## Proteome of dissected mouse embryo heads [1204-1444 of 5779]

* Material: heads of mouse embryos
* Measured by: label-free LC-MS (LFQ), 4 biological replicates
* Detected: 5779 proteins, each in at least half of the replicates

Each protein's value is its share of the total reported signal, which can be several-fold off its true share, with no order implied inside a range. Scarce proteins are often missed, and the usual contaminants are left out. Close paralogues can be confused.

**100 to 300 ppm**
gene	name
Ap1m1	AP-1 complex subunit mu-1
Arglu1	Arginine and glutamate-rich protein 1
Cdc23	Cell division cycle protein 23 homolog
Cebpz	CCAAT/enhancer-binding protein zeta
Crmp1	Dihydropyrimidinase-related protein 1
Csnk2a2	Casein kinase II subunit alpha'
Cul7	Cullin-7
Dnajc13	DnaJ heat shock protein family (Hsp40) member C13
Eif2b5	Translation initiation factor eIF2B subunit epsilon
Elac2	Zinc phosphodiesterase ELAC protein 2
Enah	Protein enabled homolog
Erlin2	Erlin-2
Gatad2a	Transcriptional repressor p66 alpha
Gmfb	Glia maturation factor beta
Hdac2	Histone deacetylase 2
Mocs3	Adenylyltransferase and sulfurtransferase MOCS3
Nup85	Nuclear pore complex protein Nup85
Picalm	Phosphatidylinositol-binding clathrin assembly protein
Poldip3	Polymerase delta-interacting protein 3
Prpf3	U4/U6 small nuclear ribonucleoprotein Prp3
Pycr3	Pyrroline-5-carboxylate reductase 3
Scp2	Sterol carrier protein 2
Suclg1	Succinate--CoA ligase [ADP/GDP-forming] subunit alpha, mitochondrial
Trrap	Transformation/transcription domain-associated protein
Vrk1	Serine/threonine-protein kinase VRK1
Wdr18	WD repeat-containing protein 18

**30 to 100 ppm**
symbol	description
Acaa2	3-ketoacyl-CoA thiolase, mitochondrial
Acad9	Complex I assembly factor ACAD9, mitochondrial
Acadl	Long-chain specific acyl-CoA dehydrogenase, mitochondrial
Acp1	Low molecular weight phosphotyrosine protein phosphatase
Add1	Alpha-adducin
Agps	Alkyldihydroxyacetonephosphate synthase, peroxisomal
Agrn	Agrin
Aifm1	Apoptosis-inducing factor 1, mitochondrial
Akap8	A-kinase anchor protein 8
Aldh9a1	4-trimethylaminobutyraldehyde dehydrogenase
Ap3b1	AP-3 complex subunit beta-1
Apoa4	Apolipoprotein A-IV
Arfgap2	ADP-ribosylation factor GTPase-activating protein 2
Arl3	ADP-ribosylation factor-like protein 3
Arpc5	Actin-related protein 2/3 complex subunit 5
Atp1b3	Sodium/potassium-transporting ATPase subunit beta-3
Atp5mk	ATP synthase F(0) complex subunit k, mitochondrial
Atxn2	Ataxin-2
Bms1	BMS1 homolog, ribosome assembly protein (Yeast)
Brix1	Ribosome biogenesis protein BRX1 homolog
Btaf1	B-TFIID TATA-box binding protein associated factor 1
C1qbp	Complement component 1 Q subcomponent-binding protein, mitochondrial
Cbx1	Chromobox protein homolog 1
Cdc73	Parafibromin
Cdh2	Cadherin-2
Chchd2	Coiled-coil-helix-coiled-coil-helix domain-containing protein 2
Cherp	Calcium homeostasis endoplasmic reticulum protein
Cit	Citron Rho-interacting kinase
Coro1b	Coronin-1B
Cox6b1	Cytochrome c oxidase subunit 6B1
Cpne1	Copine-1
Cpsf1	Cleavage and polyadenylation specificity factor subunit 1
Cpsf2	Cleavage and polyadenylation specificity factor subunit 2
Crk	Adapter molecule crk
Crnkl1	Crooked neck-like protein 1
Csrp2	Cysteine and glycine-rich protein 2
Cstf1	Cleavage stimulation factor subunit 1
Cstf2	Cleavage stimulation factor subunit 2
Ctbp1	C-terminal-binding protein 1
Ctnnbl1	Beta-catenin-like protein 1
Ctr9	RNA polymerase-associated protein CTR9 homolog
Cul5	Cullin-5
Dazap1	DAZ-associated protein 1
Ddx20	Probable ATP-dependent RNA helicase DDX20
Ddx24	ATP-dependent RNA helicase DDX24
Dhx36	ATP-dependent DNA/RNA helicase DHX36
Dicer1	Endoribonuclease Dicer
Dlst	Dihydrolipoyllysine-residue succinyltransferase component of 2-oxoglutarate dehydrogenase complex, mitochondrial
Dnajc8	DnaJ homolog subfamily C member 8
Dnm2	Dynamin-2
Dock7	Dedicator of cytokinesis protein 7
Dpf2	Zinc finger protein ubi-d4
Ebna1bp2	Probable rRNA-processing protein EBP2
Eif2b2	Translation initiation factor eIF2B subunit beta
Eif2b4	Translation initiation factor eIF2B subunit delta
Eif4e	Eukaryotic translation initiation factor 4E
Emb	Embigin
Emd	Emerin
Eno3	Beta-enolase
Epb41l2	Band 4.1-like protein 2
Eps15l1	Epidermal growth factor receptor substrate 15-like 1
Ergic1	Endoplasmic reticulum-Golgi intermediate compartment protein 1
Erp29	Endoplasmic reticulum resident protein 29
Exosc10	Exosome complex component 10
Fam136a	Protein FAM136A
Far1	Fatty acyl-CoA reductase 1
Fxr2	FMR1 autosomal homolog 2
Gatad2b	Transcriptional repressor p66-beta
Gdi1	Rab GDP dissociation inhibitor alpha
Gfm1	Elongation factor G, mitochondrial
Gnai3	Guanine nucleotide-binding protein G(i) subunit alpha-3
Gnas	Guanine nucleotide-binding protein G(s) subunit alpha isoforms short
Gnb2	Guanine nucleotide-binding protein G(I)/G(S)/G(T) subunit beta-2
Gnl2	Nucleolar GTP-binding protein 2
Golgb1	Golgin B1
Gpd2	Glycerol-3-phosphate dehydrogenase, mitochondrial
Gpx4	Phospholipid hydroperoxide glutathione peroxidase GPX4
Grb2	Growth factor receptor-bound protein 2
Gsto1	Glutathione S-transferase omega-1
Gtpbp1	GTP-binding protein 1
H1f10	H1 histone family, member X
Hadhb	Trifunctional enzyme subunit beta, mitochondrial
Hmbs	Porphobilinogen deaminase
Idi1	Isopentenyl-diphosphate Delta-isomerase 1
Ints1	Integrator complex subunit 1
Ints3	Integrator complex subunit 3
Itga6	Integrin alpha-6
Kdm3b	Lysine-specific demethylase 3B
Klc1	Kinesin light chain 1
Larp4	La-related protein 4
Larp7	La-related protein 7
Las1l	Ribosomal biogenesis protein LAS1L
Lman1	Protein ERGIC-53
Mbd3	Methyl-CpG-binding domain protein 3
Me2	NAD-dependent malic enzyme, mitochondrial
Metap1	Methionine aminopeptidase 1
Mix23	Protein MIX23
Mogs	Mannosyl-oligosaccharide glucosidase
Morf4l1	Mortality factor 4-like protein 1
Mrpl12	Large ribosomal subunit protein bL12m
Mtatp8	ATP synthase F(0) complex subunit 8
Mtpn	Myotrophin
Myl7	Myosin regulatory light chain 2, atrial isoform
Naa25	N-alpha-acetyltransferase 25, NatB auxiliary subunit
Ndufa9	NADH dehydrogenase [ubiquinone] 1 alpha subcomplex subunit 9, mitochondrial
Ndufs2	NADH dehydrogenase [ubiquinone] iron-sulfur protein 2, mitochondrial
Nifk	MKI67 FHA domain-interacting nucleolar phosphoprotein
Nisch	Nischarin
Nmt1	Glycylpeptide N-tetradecanoyltransferase 1
Noc2l	NOC2 like nucleolar associated transcriptional repressor
Nop10	H/ACA ribonucleoprotein complex subunit 3
Nsf	Vesicle-fusing ATPase
Nup188	Nucleoporin NUP188
Nup210	Nuclear pore membrane glycoprotein 210
Nup37	Nucleoporin Nup37
Nup62	Nuclear pore glycoprotein p62
Pafah1b2	Platelet-activating factor acetylhydrolase IB subunit alpha2
Pafah1b3	Platelet-activating factor acetylhydrolase IB subunit alpha1
Pak1ip1	p21-activated protein kinase-interacting protein 1
Pbrm1	Protein polybromo-1
Pcbp4	Poly(rC)-binding protein 4
Pcnp	PEST proteolytic signal-containing nuclear protein
Pdlim1	PDZ and LIM domain protein 1
Pdlim5	PDZ and LIM domain protein 5
Pepd	Xaa-Pro dipeptidase
Pfdn5	Prefoldin subunit 5
Pola1	DNA polymerase alpha catalytic subunit
Pold2	DNA polymerase delta subunit 2
Polr1a	DNA-directed RNA polymerase I subunit RPA1
Ppih	Peptidyl-prolyl cis-trans isomerase H
Ppp4r3a	Serine/threonine-protein phosphatase 4 regulatory subunit 3A
Ppp5c	Serine/threonine-protein phosphatase 5
Ppp6c	Serine/threonine-protein phosphatase 6 catalytic subunit
Prdx5	Peroxiredoxin-5, mitochondrial
Prpf40a	Pre-mRNA-processing factor 40 homolog A
Prpsap1	Phosphoribosyl pyrophosphate synthase-associated protein 1
Prpsap2	Phosphoribosyl pyrophosphate synthase-associated protein 2
Pum1	Pumilio homolog 1
Pus7	Pseudouridylate synthase 7 homolog
Pwp1	Periodic tryptophan protein 1 homolog
Qdpr	Dihydropteridine reductase
Rab18	Ras-related protein Rab-18
Rab8a	Ras-related protein Rab-8A
Rad50	DNA repair protein RAD50
Rae1	mRNA export factor
Rap1gds1	Rap1 GTPase-GDP dissociation stimulator 1
Raver1	Ribonucleoprotein PTB-binding 1
Rbm10	RNA-binding protein 10
Rbm12	RNA-binding protein 12
Rbm22	Pre-mRNA-splicing factor RBM22
Rcn1	Reticulocalbin-1
Rfc3	Replication factor C subunit 3
Rhog	Rho-related GTP-binding protein RhoG
Rnf2	E3 ubiquitin-protein ligase RING2
Rnmt	mRNA cap guanine-N(7) methyltransferase
Rpf2	Ribosome production factor 2 homolog
Rpl7l1	Large ribosomal subunit protein uL30-like 1
Sall4	Sal-like protein 4
Scrib	Protein scribble homolog
Sec23ip	SEC23-interacting protein
Sec61b	Protein transport protein Sec61 subunit beta
Sec63	Translocation protein SEC63 homolog
Selenoh	Selenoprotein H
Sfr1	Swi5-dependent recombination DNA repair protein 1 homolog
Sfxn1	Sideroflexin-1
Sh3gl1	Endophilin-A2
Sin3a	Paired amphipathic helix protein Sin3a
Slc16a1	Monocarboxylate transporter 1
Slk	STE20-like serine/threonine-protein kinase
Snrpf	Small nuclear ribonucleoprotein F
Snx12	Sorting nexin-12
Snx5	Sorting nexin-5
Snx6	Sorting nexin-6
Spag7	Sperm-associated antigen 7
Spats2	Spermatogenesis-associated serine-rich protein 2
Srsf10	Serine/arginine-rich splicing factor 10
Srsf9	Serine/arginine-rich splicing factor 9
Ssr1	Translocon-associated protein subunit alpha
Stub1	E3 ubiquitin-protein ligase CHIP
Sympk	Symplekin
Tbl1x	F-box-like/WD repeat-containing protein TBL1X
Thoc2	THO complex subunit 2
Tial1	Nucleolysin TIAR
Timm13	Mitochondrial import inner membrane translocase subunit Tim13
Timm44	Mitochondrial import inner membrane translocase subunit TIM44
Tjp2	Tight junction protein 2
Tmed10	Transmembrane emp24 domain-containing protein 10
Tomm22	Mitochondrial import receptor subunit TOM22 homolog
Tomm40	Mitochondrial import receptor subunit TOM40 homolog
Tpx2	Targeting protein for Xklp2
Tra2a	Transformer-2 protein homolog alpha
Trip13	Pachytene checkpoint protein 2 homolog
Txndc12	Thioredoxin domain-containing protein 12
Uba3	NEDD8-activating enzyme E1 catalytic subunit
Uba52	Ubiquitin-ribosomal protein eL40 fusion protein
Ube2c	Ubiquitin-conjugating enzyme E2 C
Ubr5	E3 ubiquitin-protein ligase UBR5
Ubxn1	UBX domain-containing protein 1
Uqcrfs1	Cytochrome b-c1 complex subunit Rieske, mitochondrial
Usp15	Ubiquitin carboxyl-terminal hydrolase 15
Usp39	Ubiquitin carboxyl-terminal hydrolase 39
Utp14a	U3 small nucleolar RNA-associated protein 14 homolog A
Utp15	U3 small nucleolar RNA-associated protein 15 homolog
Utp18	U3 small nucleolar RNA-associated protein 18 homolog
Utp6	U3 small nucleolar RNA-associated protein 6 homolog
Vapb	Vesicle-associated membrane protein-associated protein B
Wbp11	WW domain-binding protein 11
Wdr5	WD repeat-containing protein 5
Xpot	Exportin-T
Xrcc5	X-ray repair cross-complementing protein 5
Ybx3	Y-box-binding protein 3
Zfr	Zinc finger RNA-binding protein
Zmym2	Zinc finger MYM-type protein 2
Znf207	BUB3-interacting and GLEBS motif-containing protein ZNF207
Znf638	Zinc finger protein 638